GUT1, Glycerol kinase, Saccharomyces cerevisiae

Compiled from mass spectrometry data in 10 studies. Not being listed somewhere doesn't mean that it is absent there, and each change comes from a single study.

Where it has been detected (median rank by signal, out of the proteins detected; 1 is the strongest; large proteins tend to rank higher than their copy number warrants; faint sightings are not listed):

colonies [no. 700 of 2500 (1 study)]
meiotic cells [no. 770 of 2600 (1 study)]

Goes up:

2 h glycerol at 37°C vs glucose, wild type — Saccharomyces cerevisiae BY4741 cells — 4.9x (n=4)
ethanol vs glucose as carbon source, wild type — Saccharomyces cerevisiae cells — 9.7x (n=4)
oleate vs glucose as carbon source — whole cells of Saccharomyces cerevisiae strain BY4741 — 12x (n=4)

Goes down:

psr1 psr2 double deletion vs wild type — Saccharomyces cerevisiae P1 strain colonies grown 4 days on GMA medium — 1.6x (n=3)
nitrogen limitation (C/N 30) vs carbon limitation — Saccharomyces cerevisiae chemostat cultures at dilution rate 0.2 per hour — 2x (n=2)
nitrogen limitation (C/N 50) vs carbon limitation — Saccharomyces cerevisiae chemostat cultures at dilution rate 0.2 per hour — 2.2x (n=2)
two-compartment scale-down system with glucose gradients vs single well-mixed chemostat — glucose-limited chemostat cultures of Saccharomyces cerevisiae CEN.PK113-7D — 1.9x (n=18)
2 h recovery vs YPE growth, wild type — Saccharomyces cerevisiae cells — 2.1x (n=3)

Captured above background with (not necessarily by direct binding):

Phb2-FLAG pull-down vs untagged wild-type control, LDS elution — anti-FLAG pull-downs from lysed mitochondria of Saccharomyces cerevisiae — 6.2x (n=3)

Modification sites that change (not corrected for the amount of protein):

S657 phosphorylation (P32190): 8 days of starvation vs exponential growth, both untreated — Saccharomyces cerevisiae cells grown in SD medium — quantified only in day 8 untreated (n=3)
S96 phosphorylation (P32190): 8 days of starvation vs exponential growth, both untreated — Saccharomyces cerevisiae cells grown in SD medium — quantified only in day 8 untreated (n=3)
T103 phosphorylation (P32190): 8 days of starvation vs exponential growth, both untreated — Saccharomyces cerevisiae cells grown in SD medium — quantified only in day 8 untreated (n=3)